## ERI2 (ERI1 exoribonuclease 2) in Homo sapiens

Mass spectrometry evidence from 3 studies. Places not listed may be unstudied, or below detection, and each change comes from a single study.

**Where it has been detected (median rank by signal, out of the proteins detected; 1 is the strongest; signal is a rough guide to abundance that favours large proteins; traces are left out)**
* BT12 cells — no. 1400 of 2400 (1 study)

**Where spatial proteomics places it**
* nucleus — NCI-H727 cells

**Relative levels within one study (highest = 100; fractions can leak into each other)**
* HPB-ALL cells 100, KARPAS-45 cells 80, NALL-1 cells 59, MOLT-16 cells 58, down to NALM-16 cells 16